Gtf2i, General transcription factor II-I, Rattus norvegicus

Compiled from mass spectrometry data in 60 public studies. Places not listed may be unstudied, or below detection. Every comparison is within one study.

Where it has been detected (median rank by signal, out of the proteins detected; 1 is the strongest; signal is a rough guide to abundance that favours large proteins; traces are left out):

• heart primordium [#260 of 7200 (1 study)]
• R28 cells [#200 of 4200 (1 study)]
• primitive heart tube [#360 of 7100 (1 study)]
• neurointermediate lobe of pituitary [#560 of 7400 (2 studies, 550 to 570)]
• INS-1 832/13 cells [#410 of 3200 (1 study)]
• INS-1 cells [#590 of 5000 (1 study)]
• RCS cells [#510 of 3400 (1 study)]
• thymus [#620 of 3800 (1 study)]
• INS-1E cells [#860 of 6300 (2 studies, 350 to 1400)]
• ovary [#620 of 2400 (1 study)]
• lateral septum [#840 of 3800 (1 study)]
• bone marrow mesenchymal stromal cells [#1300 of 7300 (1 study)]
• spinal cord [#1200 of 6200 (3 studies, 410 to 2400)]
• spleen [#850 of 2600 (1 study)]
• oligodendrocyte precursor cells [#1100 of 3400 (1 study)]
• cardiomyocytes [#1200 of 4000 (3 studies, 980 to 2300)]
• spermatocytes [#1300 of 4300 (1 study)]
• astrocytes [#1200 of 3700 (1 study)]
• glomerulus [#1600 of 6200 (1 study)]
• heart ventricle [#1000 of 2100 (1 study)]
• spermatids [#1500 of 4200 (1 study)]
• cortical neurons [#1600 of 4700 (1 study)]
• heart [#1700 of 4600 (5 studies, 1100 to 2800)]
• hippocampus [#2100 of 6800 (4 studies, 1700 to 4100)]
• atrial cardiomyocytes [#1700 of 4400 (1 study)]
• right atrium [#2000 of 5700 (1 study)]
• left atrium [#2000 of 5600 (1 study)]
• cerebellum molecular layer [#1900 of 5100 (1 study)]
• cultured neuronal cells [#2100 of 6300 (1 study)]
• brain [#1700 of 3600 (4 studies, 1200 to 2600)]
• Sertoli cells [#1900 of 4400 (1 study)]
• frontal cortex [#2100 of 5800 (2 studies, 1200 to 3100)]
• kidney tubules [#2200 of 5900 (1 study)]
• kidney [#2100 of 5100 (5 studies, 1000 to 3400)]
• cerebellar white matter [#2100 of 4900 (1 study)]
• medial prefrontal cortex [#2100 of 4500 (1 study)]
• right ventricle [#2300 of 5300 (1 study)]
• PC12 cells [#1900 of 3600 (3 studies, 1200 to 2000)]
• testis [#1700 of 2900 (3 studies, 940 to 3400)]
• lung [#2600 of 5100 (3 studies, 820 to 2800)]
• left ventricle [#2800 of 5400 (1 study)]
• submandibular gland [#2600 of 4700 (1 study)]
• trigeminal ganglion [#2700 of 4800 (1 study)]
• prostate [#2400 of 3900 (1 study)]
• liver [#2500 of 4100 (5 studies, 1200 to 2800)]
• NR8383 cells [#3000 of 6000 (1 study)]
• medial amygdala [#2900 of 4500 (1 study)]

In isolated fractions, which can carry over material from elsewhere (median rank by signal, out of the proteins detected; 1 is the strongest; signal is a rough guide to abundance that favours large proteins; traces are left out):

• INS-1E cells, membranes [#600 of 9300 (1 study)]
• INS-1E cells, nucleus [#970 of 9300 (1 study)]
• L6 myoblasts, membranes [#890 of 6200 (1 study)]
• frontal cortex, synaptosomes [#1900 of 6700 (1 study)]

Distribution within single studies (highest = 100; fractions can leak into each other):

• right atrium 100, left atrium 95, right ventricle 68, left ventricle 44
• fractions of INS-1E cells: membranes 100, nucleus 85, whole 37, cytoplasm 3

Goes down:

• angiotumoroid (tumor cells plus microvascular fragments) vs tumor cell spheroid — angiotumoroids of primary rat breast tumor cells co-cultured with adipose-derived microvascular fragments in low-attachment culture vs spheroids of primary rat breast tumor cells grown in low-attachment culture — 1.7x (n=4)
• ATG5 knockout vs wild type — rat PC12 cells (total cell lysate) — 10x (n=3)

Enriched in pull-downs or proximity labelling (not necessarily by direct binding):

• Flag-TSC22D1 pull-down vs Flag vector control, both at 20 mM glucose — anti-FLAG pull-downs from rat INS-1E cells transfected with Flag-TSC22D1 or empty Flag vector — 3.2x (n=3)

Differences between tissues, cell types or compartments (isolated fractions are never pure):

• cytoplasm vs total lysate — Rattus norvegicus INS-1E cells — 14x lower (n=3)
• membrane fraction vs total lysate — Rattus norvegicus INS-1E cells — 2.2x higher (n=3)
• nucleus vs total lysate — Rattus norvegicus INS-1E cells — 2.1x higher (n=3)
• left atrium vs left ventricle — heart tissue of rats — 2.2x higher (n=3)